Etnk2 Ethanolamine kinase 2, Mus musculus

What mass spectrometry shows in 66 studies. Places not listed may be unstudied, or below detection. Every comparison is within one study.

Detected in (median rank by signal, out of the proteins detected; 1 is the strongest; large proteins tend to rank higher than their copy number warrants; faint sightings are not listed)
- liver	#2100 of 5300 (58 studies, middle half 1700 to 2700)
- hepatocytes	#3900 of 7600 (3 studies, 1300 to 4600)
- brain	#5100 of 11000 (1 study)
- testis	#4700 of 8400 (3 studies, 4200 to 5000)
- kidney	#5500 of 11000 (1 study)

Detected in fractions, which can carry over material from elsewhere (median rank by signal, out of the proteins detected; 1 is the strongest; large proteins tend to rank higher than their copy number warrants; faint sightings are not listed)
- liver, post-nuclear supernatant	#1100 of 3800 (1 study)
- liver, cytoplasm	#1800 of 6600 (1 study)

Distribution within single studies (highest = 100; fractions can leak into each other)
- liver 100, brain 8, kidney 6
- liver 100, brain 29, kidney 22

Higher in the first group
- liver of C57BL/6J mice | 4 weeks vs 1 week of age | 4.8× (n=10)
- cytoplasmic fraction of livers from 3-month-old C57BL/6 mice | p62 T352A knock-in vs p62 wild type, both with hepatocyte Atg7 knockout | 2.2×
- liver of mice | long-acting glucagon analogue vs vehicle, chow diet | 5.5× (n=4)
- liver of mice | long-acting glucagon analogue vs vehicle, wild type on high-fat diet | 3.3× (n=4)

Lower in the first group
- livers of adult female mice after 24 h fasting | hepatocyte Tsc1 knockout vs wild type | 1.4× (n=4)
- liver of mice | liver-specific Lonp1 knockout vs wild type | 1.8× (n=3)
- cytoplasmic fraction of livers from 3-month-old C57BL/6 mice | hepatocyte-specific Atg7 knockout vs control | 2.2×
- liver of adult male mice | fast food-mimicking diet vs low-fat diet, both at 22 °C for 24 weeks | 1.6× (n=6)

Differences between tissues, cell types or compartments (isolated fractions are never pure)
- Mus musculus | kidney vs brain | 1.3× lower (n=2)
- Mus musculus nuclear extract | kidney vs liver, ZT4 | quantified only in Liver ZT4 (n=3)
- Mus musculus nuclear extract | kidney vs liver, ZT7 | quantified only in Liver ZT7 (n=3)
- Mus musculus nuclear extract | kidney vs liver, ZT10 | quantified only in Liver ZT10 (n=3)
- Mus musculus | liver vs brain | 12× higher (n=2)
- Mus musculus | liver vs brain | 3.4× higher (n=2)
- Mus musculus nuclear extract | lung vs liver, ZT10 | quantified only in Liver ZT10 (n=3)

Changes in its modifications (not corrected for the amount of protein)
- S189 phosphorylation (A7MCT6): liver of mice | long-acting glucagon analogue vs vehicle, chow diet | 3.9× higher (n=4)